Title: Capr Caprin homolog, Drosophila melanogaster

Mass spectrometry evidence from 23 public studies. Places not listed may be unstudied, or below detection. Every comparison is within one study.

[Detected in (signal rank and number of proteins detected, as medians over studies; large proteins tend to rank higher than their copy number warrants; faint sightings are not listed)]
* embryo: #150 of 1600 (1 study)
* testis: #310 of 5700 (1 study)
* S2R+ cells: #560 of 4200 (1 study)
* S2 cells (Drosophila melanogaster with Cricket paralysis virus): #380 of 1400 (1 study)
* S2 cells: #380 of 1400 (1 study)
* prepupa: #1300 of 6900 (1 study)
* whole body: #1300 of 4900 (2 studies, 520 to 2100)
* flight muscle: #900 of 2200 (1 study)
* head: #1500 of 5300 (3 studies, 440 to 2000)
* preblastoderm embryo extract: #1100 of 2500 (1 study)
* larva: #1700 of 5100 (2 studies, 1400 to 2000)
* midgut: #1300 of 2400 (1 study)

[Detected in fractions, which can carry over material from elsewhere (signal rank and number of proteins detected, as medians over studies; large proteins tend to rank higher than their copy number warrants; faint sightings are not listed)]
* embryo, nucleus: #200 of 3600 (1 study)
* ovarian somatic cells, chromatin: #120 of 690 (1 study)
* L2-4 cells, chromatin: #320 of 3400 (1 study)
* L2-4 cells, final pellet: #320 of 3300 (1 study)
* L2-4 cells, membranes: #610 of 3900 (1 study)
* L2-4 cells, cytoplasm: #600 of 3300 (1 study)
* L2-4 cells, soluble nuclear extract: #660 of 3800 (1 study)
* S2 cells, lipid droplets: #780 of 4100 (1 study)

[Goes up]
* P. entomophila infection (16 h) vs uninfected — dissected guts of adult female Drosophila melanogaster — 1.6x (n=5)
* salm knockdown vs wild type — indirect flight muscles of adult Drosophila melanogaster — 2.4x (n=2)

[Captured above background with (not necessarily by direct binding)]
* NTAP-Ph pull-down vs mock pull-down — anti-protein A pull-downs from cryo-milled Drosophila melanogaster embryos — 2.2x (n=3)
* cytosolic V5-TurboID vs lacZ without TurboID — NeutrAvidin pull-downs of biotinylated proteins from fat body of Drosophila melanogaster larvae 6 h after wing imaginal disc ablation — 62x (n=3)
* cytosolic V5-TurboID vs lacZ without TurboID — NeutrAvidin pull-downs of biotinylated proteins from fat body of Drosophila melanogaster larvae 0 h after wing imaginal disc ablation — 63x (n=3)
* cytosolic V5-TurboID vs lacZ without TurboID — NeutrAvidin pull-downs of biotinylated proteins from fat body of non-ablated Drosophila melanogaster larvae, sampled at the 0 h time point — quantified only in cytosolic V5-TurboID (n=3)
* Vasa-GFP pull-down vs GFP alone — anti-GFP pull-downs from ovaries of transgenic Drosophila melanogaster flies — 28x (n=3)
* SmD3::HA pull-down vs no-tag control — anti-HA pull-downs from wing imaginal discs of third-instar Drosophila melanogaster larvae — 7.5x (n=4)

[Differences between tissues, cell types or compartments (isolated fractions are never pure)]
* jump muscle vs flight muscle — Drosophila melanogaster — 1.7x higher (n=2)